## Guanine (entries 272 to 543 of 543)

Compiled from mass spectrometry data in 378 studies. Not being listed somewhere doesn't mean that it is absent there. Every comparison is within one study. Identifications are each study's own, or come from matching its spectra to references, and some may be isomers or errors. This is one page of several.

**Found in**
* distal small intestine contents (Mus musculus) | 1 study
* bone marrow-derived macrophages (Mus musculus with Escherichia coli) | 1 study
* extensor digitorum longus muscle (Mus musculus) | 1 study
* soleus muscle (Mus musculus) | 1 study
* lung tumor-derived cell lines (Mus musculus) | 1 study
* brown adipose tissue (Mus musculus) | 1 study
* splenic Tfh cells (Mus musculus) | 1 study
* cultured cells (Mycobacterium tuberculosis) | 1 study
* leaf (Nicotiana tabacum) | 1 study
* leaf (Nicotiana tabacum with Cucumber mosaic virus) | 1 study
* cultured cells (Nigrospora oryzae) | 1 study
* edible part (Ocimum basilicum) | 1 study
* leaf (Ocimum basilicum) | 1 study
* head (Oncorhynchus mykiss) | 1 study
* flag leaf (Oryza sativa) | 1 study
* rumen fluid (Ovis aries) | 1 study
* plant tissue (Passiflora edulis) | 1 study
* cultured cells (Penicillium sp.) | 1 study
* fruit (Phoenix dactylifera) | 1 study
* plant tissue (Phyllostachys edulis) | 1 study
* plant tissue (Pinellia ternata) | 1 study
* red blood cells (Plasmodium falciparum with Homo sapiens) | 1 study
* cultured cells (Plasmodium falciparum) | 1 study
* infected red blood cells (Plasmodium falciparum) | 1 study
* plant tissue (Platycodon grandiflorus) | 1 study
* plant tissue (Polygonatum cyrtonema) | 1 study
* cultured cells (Porphyromonas gingivalis) | 1 study
* cultured cells (Prochlorococcus marinus) | 1 study
* cultured cells (Prochlorococcus marinus with Prochlorococcus phage P-SSP7) | 1 study
* several tissues (Raphanus sativus) | 1 study
* brain (Rattus norvegicus) | 1 study
* amniotic fluid (Rattus norvegicus) | 1 study
* blood plasma (Rattus norvegicus) | 1 study
* gastrocnemius muscle (Rattus norvegicus) | 1 study
* heart (Rattus norvegicus) | 1 study
* white adipose tissue (Rattus norvegicus) | 1 study
* kidney (Rattus norvegicus) | 1 study
* brown adipose tissue (Rattus norvegicus) | 1 study
* cerebral cortex (Rattus norvegicus) | 1 study
* plant tissue (Rostellularia procumbens) | 1 study
* mixed tissues (Sagittaria trifolia) | 1 study
* adult female worms (Schistosoma mansoni) | 1 study
* plant tissue (Scutellaria barbata) | 1 study
* plant tissue (Sedum alfredii) | 1 study
* plant tissue (Sesbania cannabina) | 1 study
* fruit core (Solanum lycopersicum) | 1 study
* fruit endocarp (Solanum lycopersicum) | 1 study
* leaf (Solanum lycopersicum) | 1 study
* fruit locular tissue (Solanum lycopersicum) | 1 study
* fruit mesocarp (Solanum lycopersicum) | 1 study
* fruit placenta (Solanum lycopersicum) | 1 study
* seed (Solanum lycopersicum) | 1 study
* seedling (Solanum lycopersicum) | 1 study
* fruit skin (Solanum lycopersicum) | 1 study
* edible part (Solanum lycopersicum) | 1 study
* tuber (Solanum tuberosum) | 1 study
* several tissues (Solidago canadensis) | 1 study
* root (Sorghum bicolor) | 1 study
* cultured cells (Staphylococcus aureus) | 1 study
* plant tissue (Stemona japonica) | 1 study
* cultured cells (Streptococcus gordonii) | 1 study
* cultured cells (Streptococcus oralis) | 1 study
* feces (Sus scrofa) | 1 study
* feces (Sus scrofa with Escherichia coli) | 1 study
* liver (Sus scrofa) | 1 study
* blood plasma (Tamiasciurus hudsonicus) | 1 study
* whole plant (Taraxacum mongolicum) | 1 study
* cultured cells (Toxoplasma gondii) | 1 study
* several tissues (Triticum aestivum) | 1 study
* bread (Triticum aestivum) | 1 study
* grain (Triticum aestivum) | 1 study
* wheat gluten food (Triticum aestivum) | 1 study
* flag leaf (Triticum aestivum) | 1 study
* cultured cells (Trypanosoma brucei brucei) | 1 study
* cultured cells (Vibrio cholerae) | 1 study
* wine (Vitis vinifera) | 1 study
* plant tissue (Wisteria sinensis) | 1 study
* V1 blastomere of 8-cell embryo (Xenopus laevis) | 1 study
* tadpole (Xenopus tropicalis) | 1 study
* tail (Xenopus tropicalis) | 1 study
* whole tadpole (Xenopus tropicalis) | 1 study
* silage (Zea mays) | 1 study
* several tissues (Zea mays) | 1 study
* edible part (Zea mays) | 1 study
* gut (microbial community with Mus musculus) | 1 study
* small intestine contents (microbial community with Mus musculus) | 1 study
* cecal contents (microbial community with Mus musculus) | 1 study
* stromatolite mat (microbial community) | 1 study
* dental plaque (microbial community with Homo sapiens) | 1 study
* open ocean surface seawater (microbial community) | 1 study
* feces (microbial community with Canis lupus familiaris) | 1 study
* lake water (microbial community) | 1 study
* coastal seawater (microbial community) | 1 study
* seawater (microbial community) | 1 study
* cultured cells (microbial community) | 1 study
* surface seawater (microbial community) | 1 study
* deep chlorophyll maximum (microbial community) | 1 study
* lake water column (microbial community) | 1 study
* oceanic water column (microbial community) | 1 study
* pickled vegetables (food fermentation metagenome) | 1 study

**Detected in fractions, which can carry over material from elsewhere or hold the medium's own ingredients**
* cultured cells, culture medium (Escherichia coli) | 2 studies
* culture medium (Homo sapiens) | 2 studies
* cultured cells, culture medium (Acinetobacter johnsonii) | 1 study
* cultured cells, culture medium (Acinetobacter radioresistens) | 1 study
* cultured cells, culture medium (Acutalibacter muris) | 1 study
* cultured cells, culture medium (Akkermansia muciniphila) | 1 study
* cultured cells, culture medium (Bifidobacterium animalis) | 1 study
* cultured cells, culture medium (Clostridium innocuum) | 1 study
* cultured cells, culture medium (Cutibacterium acnes with Staphylococcus aureus) | 1 study
* cultured cells, culture medium (Eggerthella lenta) | 1 study
* cultured cells, culture medium (Enterococcus faecalis) | 1 study
* cultured cells, ethyl acetate extract of culture broth (Escherichia coli) | 1 study
* breast milk, fat fraction (Homo sapiens) | 1 study
* breast milk, skim fraction (Homo sapiens) | 1 study
* HT-29 cells, culture medium (Homo sapiens) | 1 study
* Caco-2 cells, culture medium (Homo sapiens) | 1 study
* cardiac fibroblasts, culture medium (Homo sapiens) | 1 study
* BT-474 cells, culture medium (Homo sapiens) | 1 study
* CAR-T cells, culture medium (Homo sapiens) | 1 study
* erythrocyte culture medium, culture medium (Homo sapiens with Babesia divergens) | 1 study
* neural progenitor cells, culture medium (Homo sapiens) | 1 study
* cultured cells, culture medium (Limosilactobacillus reuteri) | 1 study
* cultured cells, culture medium (Muribaculum intestinale) | 1 study
* HL-1 cells, culture medium (Mus musculus) | 1 study
* heart interstitial fluid, interstitial fluid (Mus musculus) | 1 study
* kidney interstitial fluid, interstitial fluid (Mus musculus) | 1 study
* liver interstitial fluid, interstitial fluid (Mus musculus) | 1 study
* mesenchymal stem cells, cytosol (Mus musculus) | 1 study
* mesenchymal stem cells, mitochondria (Mus musculus) | 1 study
* culture medium (Mus musculus) | 1 study
* cultured cells, culture medium (Staphylococcus aureus) | 1 study
* cultured cells, culture medium (Turicimonas muris) | 1 study
* surface seawater, particulate matter (microbial community) | 1 study
* reactor water, culture medium (microbial community) | 1 study

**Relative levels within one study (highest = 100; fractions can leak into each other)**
* Canis lupus familiaris: ileum 100, colon 53, rectum 37, duodenum 13
* Mus musculus: cerebellum 100, medulla 37, hypothalamus 33, midbrain 32, down to hippocampus 23
* Mus musculus: kidney 100, liver 16, lung 13, heart 13
* Mus musculus: kidney interstitial fluid interstitial fluid 100, liver interstitial fluid interstitial fluid 29, heart interstitial fluid interstitial fluid 4, lung interstitial fluid interstitial fluid 2

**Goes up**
* human A375 melanoma cells | ranolazine vs no ranolazine in vemurafenib-resistant cells | 2.2× (n=4)
* plasma of male Yorkshire swine | DCBI injury and hemorrhagic shock vs sham, 0 min after end of shock | 2.9× (n=5)
* serum of adult zebrafish | antimicrobials vs untreated control | 7.4× (n=7)
* human iPSC-derived brain organoids | PTEN, TP53, CDKN2A and CDKN2B knockout vs wild type, both 4 months old | 2.5× (n=5)
* human BT-474 breast cancer cells (intracellular metabolites) | 5 uM Fasnall vs untreated | 2.1× (n=3)
* human BT-474 breast cancer cells (intracellular metabolites) | 40 uM Fasnall vs untreated | 8× (n=3)
* human BT-474 breast cancer cells (intracellular metabolites) | 40 uM Fasnall plus 5 mM dimethylmalonate vs 40 uM Fasnall alone | 1.7× (n=3)
* cecal contents of 129S1/SvImJ mice | vancomycin vs placebo, both on high-fat diet | 3.7× (n=4)
* cecal contents of C57BL/6J mice | vancomycin vs placebo, both on high-fat diet | 5.4× (n=4)
* cecum content of 12-week-old mice | SPF microbiota colonization vs germ-free | 1.9× (n=7)
* cecal contents of germ-free BALB/c mice | fiber-rich vs fiber-free diet, both germ-free | 10× (n=4)
* cecal contents of BALB/c mice colonized with a 14-member synthetic human gut microbiota vs cecal contents of germ-free BALB/c mice | 14SM colonization vs germ-free, both on fiber-free diet | 8.1× (n=4)
* intracellular metabolites of Sinorhizobium meliloti Rm2011 cells grown in M9 minimal medium with sucrose | pSymB deletion vs wild type | 3.2× (n=5)
* intracellular metabolites of Sinorhizobium meliloti Rm2011 cells grown in M9 minimal medium with sucrose | pSymA and pSymB double deletion vs wild type | 4.4× (n=5)
* cultured bloodstream-form Trypanosoma brucei brucei strain 427 cells | MIPS15 (1 µM, 5 h) vs DMSO | 1.9× (n=4)
* spent medium from axenic Phaeodactylum tricornutum cultures | 12 days vs 0 days after inoculation | 75× (n=4)
* culture supernatant of Clostridium innocuum grown anaerobically in modified BHI broth vs uninoculated modified BHI broth processed like culture supernatants | Clostridium innocuum culture vs uninoculated medium | 4.4× (n=4)
* culture supernatant of Lactobacillus reuteri grown anaerobically in modified BHI broth vs uninoculated modified BHI broth processed like culture supernatants | Limosilactobacillus reuteri culture vs uninoculated medium | 3.1× (n=4)
* culture supernatant of Enterococcus faecalis grown anaerobically in modified BHI broth vs uninoculated modified BHI broth processed like culture supernatants | Enterococcus faecalis culture vs uninoculated medium | 3.9× (n=4)
* culture supernatant of Acutalibacter muris grown anaerobically in modified BHI broth vs uninoculated modified BHI broth processed like culture supernatants | Acutalibacter muris culture vs uninoculated medium | 2.1× (n=4)
* culture supernatant of Bifidobacterium animalis grown anaerobically in modified BHI broth vs uninoculated modified BHI broth processed like culture supernatants | Bifidobacterium animalis culture vs uninoculated medium | 4.8× (n=4)
* spent culture medium of Veillonella parvula SKV38 grown in SK medium with nitrate | 6-mercaptopurine vs no drug, wild-type strain | quantified only in WT 6-MP (n=4)
* spent culture medium of Veillonella parvula SKV38 grown in SK medium with nitrate | azathioprine vs no drug, wild-type strain | quantified only in WT azathioprine (n=4)
* spent culture medium of Veillonella parvula SKV38 grown in SK medium with nitrate | 6-mercaptopurine vs no drug, pucD mutant | quantified only in pucD 6-MP (n=4)
* spent culture medium of Veillonella parvula SKV38 grown in SK medium with nitrate | azathioprine vs no drug, pucD mutant | quantified only in pucD azathioprine (n=4)
* spent culture medium of Veillonella parvula SKV38 grown in SK medium with nitrate | azathioprine vs no drug, xdh mutant | quantified only in xdh azathioprine (n=4)
* culture supernatant of Eggerthella lenta in defined EDM1 medium | 10 mM acetate vs 0 mM acetate in AB8n2 cultures at 50 h | 4.1× (n=3)
* met6 knockout Saccharomyces cerevisiae CEN.PK cells | 4 h methionine removal vs 0 h (methionine-supplemented) | 4.4× (n=3)
* co-culture of Lentilactobacillus kefiri and Lactobacillus kefiranofaciens cells grown in MRS medium | 37 °C vs 30 °C growth temperature | 6.7× (n=10)
* non-axenic Prochlorococcus MED4 cultures with associated heterotrophic bacteria | high-dose P-SSP7 infection vs no virus, 48 h | 2.2× (n=3)
* complete vascular smooth muscle cell growth medium vs complete vascular smooth muscle cell growth medium, not exposed to cells | medium conditioned 24 h by pulmonary artery smooth muscle cells vs fresh growth medium | 14× (n=3)
* culture supernatant of human A+ erythrocyte cultures | Babesia divergens infection vs uninfected | 56× (n=5)
* stool of mice | 10 Gy irradiation vs not irradiated, both after iron dextran infusion | 2.3× (n=4)
* stool of people with primary Clostridioides difficile infection | week 2 vs week 1 after diagnosis | 1.7× (n=46)
* stool of people with primary Clostridioides difficile infection | week 4 vs week 1 after diagnosis | 2.1× (n=36)
* feces of infants and young children | age 2 months vs birth | 2.6× (n=40)
* feces of infants and young children | age 6 months vs birth | 2× (n=40)
* feces of infants and young children | age 24 months vs birth | 1.8× (n=40)
* flag leaves of bread wheat cultivar Sonalika | high temperature vs control temperature, 7 days | 2.4× (n=6)
* heart tissue of mice | CHCHD10 S55L mutant vs wild type at 225 days | 1.7× (n=5)
* heart of symptomatic mice | CHCHD10 S59L/+ knock-in vs wild type | 2.9× (n=12)
* heart ventricle of male mice | Rev-erbα/β cardiomyocyte knockout vs wild type, both on high-fat high-sucrose diet | 2.3× (n=3)
* heart ventricles of 10-week-old male mice | Rev-erb alpha/beta cardiomyocyte knockout vs wild type, both harvested at ZT6 | 2× (n=3)
* culture medium of human HT-29 cells | 200 nM Bxa protein vs buffer control | 3.6× (n=3)
* MACS-purified trophozoite-stage Plasmodium falciparum-infected red blood cells from culture | RYL-552 (10x IC50, 2.5 h) vs untreated | 1.7× (n=3)
* magnetically purified Plasmodium falciparum 3D7 trophozoite-infected human red blood cells vs uninfected human red blood cells | P. falciparum-infected vs uninfected red blood cells, both untreated | 72× (n=3, technical repeats)
* magnetically purified Plasmodium falciparum 3D7-infected red blood cells | atovaquone (10x IC50, 2.5 h) vs no drug | 1.6× (n=3)
* human Kuramochi ovarian cancer cells adapted to 320 uM olaparib vs human Kuramochi ovarian cancer cells, drug-naive parental | olaparib-resistant (T320) vs drug-naive parental, both off drug | 6.4× (n=3)
* liver of adult mice | iron dextran infusion vs saline infusion, without irradiation | 2.1× (n=4)
* liver of adult female NSG mice | Fasnall (6 h) vs control | 1.7× (n=3)
* human MDA-MB-231 breast cancer cells | fluid shear stress (10 pulses) vs unsheared suspension control | 3.5× (n=4)
* mouse erythroleukemia (MEL) cells | GF109203X vs vehicle, both at 2000 nM folic acid | 10× (n=4)
* mouse erythroleukemia (MEL) cells | GF109203X vs vehicle, both at 100 nM folic acid | 34× (n=4)
* mitochondrial fraction of mouse bone marrow mesenchymal stem cells, cultured | hypoxia vs normoxia | 2× (n=4)
* human NCI/ADR-RES cancer cells | MITOx30 (25 µM, 12 h) vs vehicle | 2.1× (n=4)
* human A+ erythrocyte cultures (pellets) | Babesia divergens infection vs uninfected | 30× (n=3)
* right ventricular free wall of adult male rats | monocrotaline with vehicle vs control | 1.8× (n=10)
* uterine fluid of Holstein dairy cows | cows with metritis vs matched cows without metritis, on the day of metritis diagnosis | 4.8× (n=52)
* whole stage 41 Xenopus tropicalis tadpoles | human IMPDH2 S160del overexpression vs uninjected | 4.6× (n=5)
* whole stage 41 Xenopus tropicalis tadpoles | human IMPDH2 S160del vs wild-type human IMPDH2 overexpression | 4.8× (n=5)

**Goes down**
* mouse 4T1 breast cancer cells | 4T1-SkM subline vs parental 4T1 | 2.3× (n=3)
* serum of adult male C57BL/6J mice | ozone vs air exposure, both on normal drinking water | 3.7× (n=8)
* bone marrow-derived macrophages from C57BL/6J mice | IL-4 (20 ng/ml, 16 h) vs untreated, in wild-type | 3.9× (n=4)
* cecal contents of adult C57BL/6 mice | streptomycin treatment vs untreated | 4.1× (n=4)
* cecal contents of 129S6/SvEvTac mice | metronidazole vs placebo, both on high-fat diet | 7.4× (n=4)
* cecal contents of 129S6/SvEvTac mice | vancomycin vs placebo, both on high-fat diet | 3.8× (n=4)
* cecal content of cefoperazone-treated adult C57BL/6 mice | 30 h after C. difficile challenge vs before challenge | 3.4× (n=7)
* cecal contents of mice | 36 °C vs 22 °C ambient temperature for 7 days | 1.5× (n=10)
* luminal contents of the cecum of C57BL/6 mice | amoxicillin vs vehicle | 9.3× (n=6)
* brain cortex of rats | 10 mg/kg ZL006 vs vehicle, in the post-stroke depression model | 3× (n=6)
* postmortem cortex of adult human males | Fragile X syndrome vs typically developing | 2× (n=6)
* cerebrospinal fluid of adult NOD-SCID mice | CNS leukemia vs healthy control | 25× (n=4)
* luminal contents of the colon of C57BL/6 mice | amoxicillin vs vehicle | 6.5× (n=5)
* Salmonella enterica cells grown in M9 minimal medium | ridA knockout vs wild type | 2× (n=6)
* Salmonella enterica cells grown in M9 minimal medium | ridA Rid2 Rid7 triple knockout vs wild type | 1.7× (n=6)
* cells of Staphylococcus aureus hVISA strain MM66 | VISA mutant 2 vs parent strain MM66 | 1.7× (n=3)
* bloodstream-form Trypanosoma brucei brucei RBP42Ty1 conditional knockdown cells | RBP42 knockdown (2 days) vs wild type | 2× (n=4)
* Saccharomyces cerevisiae cells grown in YPAD medium | concanamycin A vs DMSO, wild-type | 4.3× (n=4)
* Streptococcus gordonii DL1 cells grown in chemically defined medium with 0.2% glucose | 5% D-tagatose vs no D-tagatose, both with 0.2% glucose | 2× (n=4)
* culture supernatant of Bacteroides caecimuris grown anaerobically in modified BHI broth vs uninoculated modified BHI broth processed like culture supernatants | Bacteroides caecimuris culture vs uninoculated medium | 19× (n=4)
* culture supernatant of Muribaculum intestinale grown anaerobically in modified BHI broth vs uninoculated modified BHI broth processed like culture supernatants | Muribaculum intestinale culture vs uninoculated medium | 2.3× (n=4)
* culture supernatant of Flavonifractor plautii grown anaerobically in modified BHI broth vs uninoculated modified BHI broth processed like culture supernatants | Flavonifractor plautii culture vs uninoculated medium | 420× (n=4)
* culture supernatant of Enterocloster clostridioformis grown anaerobically in modified BHI broth vs uninoculated modified BHI broth processed like culture supernatants | Enterocloster clostridioformis culture vs uninoculated medium | 340× (n=4)
* culture supernatant of Blautia coccoides grown anaerobically in modified BHI broth vs uninoculated modified BHI broth processed like culture supernatants | Blautia coccoides culture vs uninoculated medium | 220× (n=4)
* culture supernatant of Eggerthella lenta in defined EDM1 medium | AB8n2 culture vs uninoculated medium, both with 0 mM acetate at 50 h | 55× (n=3)
* culture supernatant of Eggerthella lenta in defined EDM1 medium | DSM 2243 culture vs uninoculated medium, both with 10 mM acetate at 50 h | 18× (n=3)
* culture supernatant of Eggerthella lenta in defined EDM1 medium | AB8n2 culture vs uninoculated medium, both with 10 mM acetate at 50 h | 11× (n=3)
* culture supernatant of Eggerthella lenta in defined EDM1 medium | DSM 2243 culture vs uninoculated medium, both with 1 mM acetate at 50 h | quantified only in Uninoculated 1 mM (n=3)
* SAM1 SAM2 double-knockout Saccharomyces cerevisiae cells (CEN.PK) | 2 h after SAM withdrawal vs 0 h | 2.9× (n=3)
* SAM1 SAM2 double-knockout Saccharomyces cerevisiae cells (CEN.PK) | 15 h after SAM withdrawal vs 0 h | 2.2× (n=3)
* Bacillus subtilis CU1065 cells grown in LB | 0.15 mM MnCl2 for 60 min vs untreated, yqgC sodA deletion | 2.3× (n=3)
* Salmonella enterica cells grown in MOPS-glucose minimal medium | 400 µM H2O2 (30 min) vs untreated | 3× (n=5)
* luminal contents of the distal small intestine of C57BL/6 mice | amoxicillin vs vehicle | 1.7× (n=6)
* feces of germ-free C57BL/6 mice | Bacteroides acidifaciens colonization vs germ-free | 2× (n=4)
* feces of germ-free C57BL/6 mice | Clostridia consortium colonization vs germ-free | 1.5× (n=4)
* feces of germ-free C57BL/6 mice | Escherichia coli colonization vs germ-free | 2.8× (n=3)
* feces of healthy adult domestic shorthair research cats | clindamycin with placebo (end of 21-day treatment) vs baseline | 2.3× (n=4)
* stool of mice | 11 Gy irradiation vs not irradiated, both after iron dextran infusion | 2.6× (n=4)
* feces of AOM/DSS-treated C57BL/6 mice with a humanized gut microbiome | ketogenic diet vs standard diet | 1.8× (n=8)
* flag leaves of stay-green bread wheat genotype | high temperature vs control temperature, 7 days | 1.7× (n=6)
* human HCT-116 colorectal cancer cells | MGB30 (24 h) vs untreated | 2.1× (n=4)
* human HCT-116 colorectal cancer cells | MGB32 (24 h) vs untreated | 1.6× (n=4)
* human HCT-116 colorectal cancer cells | paclitaxel (24 h) vs untreated | 1.6× (n=4)
* heart of adult male C57BL/6J mice | continuous isoflurane anesthesia vs cervical dislocation | 2.1× (n=8)
* heart of adult male C57BL/6J mice | ketamine anesthesia vs cervical dislocation | 1.8× (n=8)
* heart of adult male C57BL/6J mice | pentobarbital anesthesia vs cervical dislocation | 2.1× (n=8)
* HY19636 mouse pancreatic ductal adenocarcinoma cells | DRP-104 vs untreated | 1.7× (n=3)
* magnet-purified Plasmodium falciparum 3D7-infected human red blood cells | tadalafil analogue compound 19 (10x IC50, 2.5 h) vs DMSO | 3.2× (n=3, technical repeats)
* human K562 cells | 1000 nM methotrexate (24 h) vs vehicle | 2.7× (n=10)
* human K562 cells cultured in RPMI | 100 nM folic acid vs 2,000 nM folic acid (6 days) | 6.9× (n=4)
* human K562 cells | 100 nM vs 2000 nM folic acid for 48 h | 1.5× (n=3)
* human K562 cells | 20 nM vs 2000 nM folic acid for 48 h | 1.6× (n=3)
* human K562 cells | 0 nM vs 2000 nM folic acid for 48 h | 1.8× (n=3)
* liver of female rats | involution day 4 vs lactation day 10 | 1.8× (n=4)
* resected lung tumours from patients with lung cancer | squamous cell carcinoma vs adenocarcinoma | 3.5× (n=16)
* human MDA-MB-231 breast cancer cells | radioresistant vs parental cells | 1.6× (n=5)
* human MDA-MB-468 breast cancer cells | homocysteine medium (48 h) vs methionine medium | 2.2× (n=4)
* mouse erythroleukemia (MEL) cells in culture | 100 nM folic acid for 2 days vs 2,000 nM folic acid | 1.9× (n=4)
* mother bulbs of field-grown Corydalis yanhusuo | maturity period vs expansion period | 3.3× (n=3)
* human NCI/ADR-RES cancer cells vs human OVCAR-8 ovarian cancer cells | chemoresistant NCI/ADR-RES vs chemosensitive parental OVCAR-8 cells | 5.7× (n=4)
* right ventricular free wall of adult male rats | SC144 vs vehicle, both in monocrotaline rats | 1.9× (n=10)
* roots of African bermudagrass line AB33 (moderately tolerant) grown in sand in a greenhouse | sting nematode inoculation vs uninoculated | 1.7× (n=7)
* particulate matter from incubated surface seawater microbial community, western Antarctic Peninsula | 3 °C and salinity 21 vs 0 °C and salinity 35 | 1.8× (n=3)
* son bulbs of field-grown Corydalis yanhusuo | maturity period vs expansion period | 4.2× (n=3)
* suspended particulate matter (0.2 um filter) from surface seawater of the North Pacific Subtropical Gyre | anticyclonic vs cyclonic eddy, surface 25 m | 2.2× (n=6)
* Gr1-positive tumor-associated myeloid cells isolated by magnetic beads from brain tumors of glioma-bearing mice | radiation plus nanoparticle therapy vs radiation alone | 4.2× (n=3)
* whole Caenorhabditis elegans worms | fasting for 4 hours vs fed ad libitum | 2.1× (n=3)

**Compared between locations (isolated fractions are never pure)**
* Mus musculus | cerebellum vs cerebral cortex, both 16 weeks old | 13× higher (n=16)
* intestinal contents of healthy adult dogs | ileum vs duodenum | 5.5× higher (n=6)
* Mus musculus | kidney vs liver | 7.6× higher (n=3)
* Mus musculus | kidney vs heart | 5.3× higher (n=8)
* Mus musculus interstitial fluid | kidney vs heart interstitial fluid | 15× higher (n=8)
* Mus musculus | liver vs kidney | quantified only in kidney (n=3)
* Mus musculus interstitial fluid | liver vs heart interstitial fluid | 3.7× higher (n=8)